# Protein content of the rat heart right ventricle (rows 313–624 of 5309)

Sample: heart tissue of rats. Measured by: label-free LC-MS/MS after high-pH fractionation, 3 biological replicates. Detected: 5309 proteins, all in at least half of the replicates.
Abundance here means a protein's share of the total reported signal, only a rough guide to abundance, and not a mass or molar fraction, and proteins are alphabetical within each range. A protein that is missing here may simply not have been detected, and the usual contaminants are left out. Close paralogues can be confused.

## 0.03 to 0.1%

| symbol | protein name |
| --- | --- |
| Acad10 | acyl-CoA dehydrogenase family, member 10 |
| Aco1 | aconitase 1, soluble |
| Actn4 | actinin alpha 4 |
| Afg3l2 | AFG3-like AAA ATPase 2 |
| Afm | afamin |
| Ak3 | adenylate kinase 3 |
| Akr1c15 | Aldo-keto reductase family 1 member C15 |
| Aldh7a1 | Alpha-aminoadipic semialdehyde dehydrogenase |
| Anxa1 | annexin A1 |
| Anxa3 | Annexin A3 |
| Apoa4 | apolipoprotein A-IV |
| Apool | apolipoprotein O-like |
| Arhgdia | Rho GDP dissociation inhibitor (GDI) alpha |
| Atp5e | ATP synthase, H+ transporting, mitochondrial F1 complex, epsilon subunit |
| Atp5if1 | ATPase inhibitor, mitochondrial |
| Atp5mpl | ATP synthase subunit ATP5MPL, mitochondrial |
| Bckdhb | 2-oxoisovalerate dehydrogenase subunit beta, mitochondrial |
| Bdh1 | 3-hydroxybutyrate dehydrogenase, type 1 |
| Blvrb | biliverdin reductase B (flavin reductase (NADPH)) |
| Bsg | Basigin |
| Cav1 | caveolin 1, caveolae protein |
| Cavin2 | Caveolae-associated protein 2 |
| Cct2 | T-complex protein 1 subunit beta |
| Cct3 | T-complex protein 1 subunit gamma |
| Cct4 | T-complex protein 1 subunit delta |
| Cct5 | T-complex protein 1 subunit epsilon |
| Cct6a | chaperonin containing Tcp1, subunit 6A (zeta 1) |
| Cct7 | chaperonin containing Tcp1, subunit 7 (eta) |
| Cct8 | chaperonin containing Tcp1, subunit 8 (theta) |
| Cfl2 | cofilin 2, muscle |
| Chchd3 | coiled-coil-helix-coiled-coil-helix domain containing 3 |
| Coq6 | Ubiquinone biosynthesis monooxygenase COQ6, mitochondrial |
| Cox7a2 | cytochrome c oxidase subunit VIIa polypeptide 2 |
| Cp | ceruloplasmin (ferroxidase) |
| Cyb5r3 | cytochrome b5 reductase 3 |
| Dbi | diazepam binding inhibitor (GABA receptor modulator, acyl-CoA binding protein) |
| Dcn | Decorin |
| Ddt | D-dopachrome tautomerase |
| Dhrs4 | Dehydrogenase/reductase SDR family member 4 |
| Dnm1l | Dynamin-1-like protein |
| Dnpep | aspartyl aminopeptidase |
| Dsp | Desmoplakin |
| Dysf | dysferlin |
| Eef1a1 | Elongation factor 1-alpha 1 |
| Eef1g | Elongation factor 1-gamma |
| Ehd4 | EH-domain containing 4 |
| Eif4a2 | eukaryotic translation initiation factor 4A2 |
| Eif5a | eukaryotic translation initiation factor 5A |
| ENSRNOG00000023227 | Uncharacterized protein |
| Eprs | glutamyl-prolyl-tRNA synthetase |
| Esd | esterase D |
| Fam162a | family with sequence similarity 162, member A |
| Fermt2 | fermitin family member 2 |
| Fgb | Fibrinogen beta chain |
| Fgg | Fibrinogen gamma chain |
| Fhl1 | four and a half LIM domains 1 |
| Gda | guanine deaminase |
| Gdi1 | GDP dissociation inhibitor 1 |
| Glo1 | Lactoylglutathione lyase |
| Gnb2l1 | guanine nucleotide binding protein (G protein), beta polypeptide 2 like 1 |
| Grpel1 | GrpE protein homolog 1, mitochondrial |
| Gstk1 | Glutathione S-transferase kappa 1 |
| Gstp1 | Glutathione S-transferase P |
| Gys1 | Glycogen [starch] synthase, muscle |
| Hint2 | histidine triad nucleotide binding protein 2 |
| Hk2 | Hexokinase-2 |
| Hnrnpk | heterogeneous nuclear ribonucleoprotein K |
| Hrc | histidine rich calcium binding protein |
| Hsp90aa1 | heat shock protein 90, alpha (cytosolic), class A member 1 |
| Hsp90b1 | heat shock protein 90, beta, member 1 |
| Hspb2 | heat shock protein B2 |
| Itih4 | inter-alpha-trypsin inhibitor heavy chain family, member 4 |
| LOC498555 | similar to 60S acidic ribosomal protein P2 |
| Lum | Lumican |
| Maoa | monoamine oxidase A |
| Map4 | microtubule-associated protein 4 |
| Me3 | malic enzyme 3, NADP(+)-dependent, mitochondrial |
| Mif | Macrophage migration inhibitory factor |
| Mlycd | Malonyl-CoA decarboxylase, mitochondrial |
| Mrps36 | mitochondrial ribosomal protein S36 |
| Mtch2 | mitochondrial carrier 2 |
| Mut | methylmalonyl CoA mutase |
| Ndufa11 | NADH dehydrogenase (ubiquinone) 1 alpha subcomplex 11 |
| Ndufa12 | NADH dehydrogenase (ubiquinone) 1 alpha subcomplex, 12 |
| Ndufa2 | NADH dehydrogenase (ubiquinone) 1 alpha subcomplex, 2 |
| Ndufa5 | NADH dehydrogenase (ubiquinone) 1 alpha subcomplex 5 |
| Ndufa7 | NADH dehydrogenase (ubiquinone) 1 alpha subcomplex, 7 |
| Ndufab1 | similar to Acyl carrier protein, mitochondrial precursor (ACP) (NADH-ubiquinone oxidoreductase 9.6 kDa subunit) (CI-SDAP) |
| Ndufb7 | NADH dehydrogenase (ubiquinone) 1 beta subcomplex, 7 |
| Ndufb9 | NADH dehydrogenase (ubiquinone) 1 beta subcomplex, 9 |
| Ndufc2 | NADH dehydrogenase (ubiquinone) 1, subcomplex unknown, 2 |
| Ndufs8 | NADH dehydrogenase (ubiquinone) Fe-S protein 8 |
| Nit2 | nitrilase family, member 2 |
| Npepps | aminopeptidase puromycin sensitive |
| Obscn | obscurin, cytoskeletal calmodulin and titin-interacting RhoGEF |
| Ola1 | Obg-like ATPase 1 |
| Pdhx | pyruvate dehydrogenase complex, component X |
| Pdia6 | protein disulfide isomerase family A, member 6 |
| Pdk1 | pyruvate dehydrogenase kinase, isozyme 1 |
| Pdk2 | pyruvate dehydrogenase kinase, isozyme 2 |
| Pdlim5 | PDZ and LIM domain 5 |
| Plec | plectin |
| Pmpca | peptidase (mitochondrial processing) alpha |
| Ppa2 | pyrophosphatase (inorganic) 2 |
| Ppif | peptidylprolyl isomerase F |
| Ppp1cb | Serine/threonine-protein phosphatase PP1-beta catalytic subunit |
| Prkaca | protein kinase, cAMP-dependent, catalytic, alpha |
| Psap | prosaposin |
| Ptgr2 | prostaglandin reductase 2 |
| Rab1b | RAB1B, member RAS oncogene family |
| Reep5 | receptor accessory protein 5 |
| Rmdn1 | Regulator of microtubule dynamics protein 1 |
| Rpl18 | ribosomal protein L18 |
| Rpl4 | ribosomal protein L4 |
| Rpl6 | ribosomal protein L6 |
| Rpl7 | ribosomal protein L7 |
| Rplp0 | Large ribosomal subunit protein uL10 |
| Rps3 | ribosomal protein S3 |
| Rpsa | ribosomal protein SA |
| Rtn4ip1 | reticulon 4 interacting protein 1 |
| Samm50 | Sorting and assembly machinery component 50 homolog |
| Sgca | sarcoglycan, alpha (dystrophin-associated glycoprotein) |
| Slc4a1 | solute carrier family 4 (anion exchanger), member 1 |
| Spta1 | spectrin, alpha, erythrocytic 1 |
| Tcp1 | T-complex protein 1 subunit alpha |
| Tln2 | talin 2 |
| Tmsb4x | thymosin, beta 4, X chromosome |
| Tnnc1 | troponin C type 1 (slow) |
| Tnni3 | Troponin I, cardiac muscle |
| Tns1 | tensin 1 |
| Tpt1 | Translationally-controlled tumor protein |
| Trap1 | TNF receptor-associated protein 1 |
| Tst | thiosulfate sulfurtransferase |
| Ttn | titin |
| Txn1 | thioredoxin 1 |
| Txnrd2 | Thioredoxin reductase 2, mitochondrial |
| Unc45b | unc-45 homolog B (C. elegans) |
| Uqcrh | ubiquinol-cytochrome c reductase hinge protein |

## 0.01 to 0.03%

| gene | description |
| --- | --- |
| Acacb | acetyl-CoA carboxylase beta |
| Acad8 | acyl-Coenzyme A dehydrogenase family, member 8 |
| Acadsb | acyl-CoA dehydrogenase, short/branched chain |
| Acot9 | acyl-CoA thioesterase 9 |
| Acsf3 | acyl-CoA synthetase family member 3 |
| Acy1 | aminoacylase 1 |
| Adh5 | Alcohol dehydrogenase class-3 |
| Adsl | adenylosuccinate lyase |
| Ahcy | Adenosylhomocysteinase |
| Ak4 | adenylate kinase 4 |
| Aldh1a1 | aldehyde dehydrogenase 1 family, member A1 |
| Anxa4 | annexin A4 |
| Ap2b1 | adaptor-related protein complex 2, beta 1 subunit |
| Apoe | apolipoprotein E |
| Apoh | apolipoprotein H (beta-2-glycoprotein I) |
| Apoo | apolipoprotein O |
| Arf1 | ADP-ribosylation factor 1 |
| Auh | Methylglutaconyl-CoA hydratase, mitochondrial |
| Bag3 | Bcl2-associated athanogene 3 |
| Bphl | biphenyl hydrolase-like (serine hydrolase) |
| Bzw2 | eIF5-mimic protein 1 |
| C4b | complement component 4B (Chido blood group) |
| Calr | calreticulin |
| Cand2 | cullin-associated and neddylation-dissociated 2 (putative) |
| Canx | calnexin |
| Cap1 | CAP, adenylate cyclase-associated protein 1 (yeast) |
| Cap2 | Adenylyl cyclase-associated protein 2 |
| Cavin4 | Caveolae-associated protein 4 |
| Ccdc141 | Coiled-coil domain-containing protein 141 |
| Cdh13 | cadherin 13 |
| Cdh2 | cadherin 2 |
| Cfb | complement component 2 |
| Clic4 | chloride intracellular channel 4 |
| Cluh | clustered mitochondria (cluA/CLU1) homolog |
| Clybl | Citramalyl-CoA lyase, mitochondrial |
| Cmbl | Carboxymethylenebutenolidase homolog |
| Cmya5 | cardiomyopathy associated 5 |
| Col6a3 | collagen, type VI, alpha 3 |
| Coq3 | Ubiquinone biosynthesis O-methyltransferase, mitochondrial |
| Coq5 | 2-methoxy-6-polyprenyl-1,4-benzoquinol methylase, mitochondrial |
| Coq7 | NADPH-dependent 3-demethoxyubiquinone 3-hydroxylase, mitochondrial |
| Cox7c | Cytochrome c oxidase subunit 7C, mitochondrial |
| Ctsd | cathepsin D |
| Cyb5b | cytochrome b5 type B (outer mitochondrial membrane) |
| Dag1 | dystroglycan 1 (dystrophin-associated glycoprotein 1) |
| Dctn1 | dynactin 1 |
| Dctn2 | Dynactin subunit 2 |
| Ddah1 | N(G),N(G)-dimethylarginine dimethylaminohydrolase 1 |
| Ddb1 | damage-specific DNA binding protein 1, 127kDa |
| Dmd | dystrophin |
| Dnm2 | dynamin 2 |
| Dpysl3 | Dihydropyrimidinase-related protein 3 |
| Dstn | Destrin |
| Echdc2 | enoyl CoA hydratase domain containing 2 |
| Eea1 | early endosome antigen 1 |
| Eef1d | eukaryotic translation elongation factor 1 delta (guanine nucleotide exchange protein) |
| Eif3a | Eukaryotic translation initiation factor 3 subunit A |
| Endog | endonuclease G |
| ENSRNOG00000031321 | Uncharacterized protein |
| ENSRNOG00000034285 | Uncharacterized protein |
| ENSRNOG00000045644 | histone cluster 1, H2ai-like1 |
| ENSRNOG00000048564 | ribosomal protein S12-like |
| Ephx2 | epoxide hydrolase 2, cytoplasmic |
| Ezr | Ezrin |
| Fahd2a | fumarylacetoacetate hydrolase domain containing 2A |
| Fetub | fetuin B |
| Fkbp3 | FK506 binding protein 3 |
| Flnb | filamin B, beta |
| Gcdh | glutaryl-CoA dehydrogenase |
| Gfm1 | G elongation factor, mitochondrial 1 |
| Gmpr | guanosine monophosphate reductase |
| Gnai2 | Guanine nucleotide-binding protein G(i) subunit alpha-2 |
| Gpd1l | glycerol-3-phosphate dehydrogenase 1-like |
| Gstm7 | Glutathione S-transferase Mu 7 |
| H1f0 | H1 histone family, member 0 |
| H2afx | H2A histone family, member X |
| Hhatl | hedgehog acyltransferase-like |
| Hmgcl | 3-hydroxymethyl-3-methylglutaryl-CoA lyase |
| Hnrnpu | Heterogeneous nuclear ribonucleoprotein U |
| Hnrpa3 | heterogeneous nuclear ribonucleoprotein A3, pseudogene 1 |
| Hrg | histidine-rich glycoprotein |
| Hsd17b4 | hydroxysteroid (17-beta) dehydrogenase 4 |
| Hspa8 | heat shock 70kDa protein 8 |
| Idh1 | isocitrate dehydrogenase 1 (NADP+), soluble |
| Igg-2a | Ig gamma-2A chain C region |
| Ilk | Scaffold protein ILK |
| Iqgap1 | IQ motif containing GTPase activating protein 1 |
| Itga7 | integrin, alpha 7 |
| Itgb1 | integrin, beta 1 |
| Itih3 | Inter-alpha-trypsin inhibitor heavy chain H3 |
| Kif5b | kinesin family member 5B |
| Kpnb1 | karyopherin (importin) beta 1 |
| L2hgdh | L-2-hydroxyglutarate dehydrogenase |
| Lama4 | laminin, alpha 4 |
| Lamb2 | laminin, beta 2 |
| Lap3 | Cytosol aminopeptidase |
| Lmnb1 | lamin B1 |
| LOC680968 | high-mobility group (nonhistone chromosomal) protein 1-like 1 |
| Mthfd1 | methylenetetrahydrofolate dehydrogenase (NADP+ dependent) 1, methenyltetrahydrofolate cyclohydrolase, formyltetrahydrofolate synthetase |
| Mvp | major vault protein |
| Myh3 | myosin, heavy chain 3, skeletal muscle, embryonic |
| Myl7 | myosin, light chain 7, regulatory |
| Nampt | Nicotinamide phosphoribosyltransferase |
| Ncl | nucleolin |
| Ndufb11 | NADH dehydrogenase (ubiquinone) 1 beta subcomplex, 11 |
| Ndufb3 | NADH dehydrogenase (ubiquinone) 1 beta subcomplex 3-like |
| Ndufb5 | NADH dehydrogenase (ubiquinone) 1 beta subcomplex, 5 |
| Ndufb8 | NADH dehydrogenase (ubiquinone) 1 beta subcomplex 8 |
| Oat | Ornithine aminotransferase, mitochondrial |
| Pc | pyruvate carboxylase |
| Pcbp2 | poly(rC) binding protein 2 |
| Pcmt1 | protein-L-isoaspartate (D-aspartate) O-methyltransferase 1 |
| Pdgfrb | platelet derived growth factor receptor, beta polypeptide |
| Pdlim1 | PDZ and LIM domain protein 1 |
| Pgm5 | Phosphoglucomutase-like protein 5 |
| Pitrm1 | pitrilysin metallopeptidase 1 |
| Plg | Plasminogen |
| Ppib | Peptidyl-prolyl cis-trans isomerase B |
| Ppp1r12b | protein phosphatase 1, regulatory subunit 12B |
| Ppp2ca | Serine/threonine-protein phosphatase 2A catalytic subunit alpha isoform |
| Prelp | Prolargin |
| Prkar2a | cAMP-dependent protein kinase type II-alpha regulatory subunit |
| Psma1 | Proteasome subunit alpha type-1 |
| Psma5 | proteasome (prosome, macropain) subunit, alpha type 5 |
| Psmc2 | proteasome (prosome, macropain) 26S subunit, ATPase 2 |
| Psmc3 | proteasome (prosome, macropain) 26S subunit, ATPase 3 |
| Psmc4 | 26S proteasome regulatory subunit 6B |
| Psmd1 | proteasome (prosome, macropain) 26S subunit, non-ATPase, 1 |
| Psmd2 | 26S proteasome non-ATPase regulatory subunit 2 |
| Ptges2 | prostaglandin E synthase 2 |
| Ptgr1 | prostaglandin reductase 1 |
| Pyroxd2 | pyridine nucleotide-disulphide oxidoreductase domain 2 |
| Rab11a | Ras-related protein Rab-11A |
| Ran/Rasl2-9 | GTP-binding nuclear protein Ran |
| Rap1a | Ras-related protein Rap-1A |
| RGD1311756 | similar to hypothetical protein FLJ20950 |
| Rnh1 | ribonuclease/angiogenin inhibitor 1 |
| Rpl10a | Large ribosomal subunit protein uL1 |
| Rpl12 | Large ribosomal subunit protein uL11 |
| Rpl30 | ribosomal protein L30 |
| Rpl3l | ribosomal protein L3-like |
| Rpl5 | Large ribosomal subunit protein uL18 |
| Rpl7a | Large ribosomal subunit protein eL8 |
| Rpl8 | 60S ribosomal protein L8-like |
| Rpn1 | ribophorin I |
| Rps3a | Small ribosomal subunit protein eS1 |
| Rps4x | Small ribosomal subunit protein eS4 |
| Rps5 | ribosomal protein S5 |
| Rps8 | ribosomal protein S8 |
| Rps9 | ribosomal protein S9 |
| Rrbp1 | ribosome binding protein 1 |
| Sgcb | sarcoglycan, beta (dystrophin-associated glycoprotein) |
| Slmap | sarcolemma associated protein |
| Smpx | small muscle protein, X-linked |
| Sntb1 | syntrophin, beta 1 |
| Sorbs1 | sorbin and SH3 domain containing 1 |
| Speg | Striated muscle-specific serine/threonine-protein kinase |
| Sptb | spectrin, beta, erythrocytic |
| Stip1 | stress-induced phosphoprotein 1 |
| Suox | sulfite oxidase |
| Tagln | transgelin |
| Tagln2 | Transgelin-2 |
| Timm13 | translocase of inner mitochondrial membrane 13 homolog (yeast) |
| Timm44 | translocase of inner mitochondrial membrane 44 homolog (yeast) |
| Tkt | transketolase |
| Tpp2 | tripeptidyl peptidase II |
| Tubb5 | tubulin, beta 5 class I |
| Txn2 | Thioredoxin, mitochondrial |
| Usp5 | ubiquitin specific peptidase 5 (isopeptidase T) |
| Vars1 | Valine--tRNA ligase |
| Vps35 | vacuolar protein sorting 35 homolog (S. cerevisiae) |
| Xdh | xanthine dehydrogenase |
| Ywhaq | tyrosine 3-monooxygenase/tryptophan 5-monooxygenase activation protein, theta |
| Zbtb8os | zinc finger and BTB domain containing 8 opposite strand |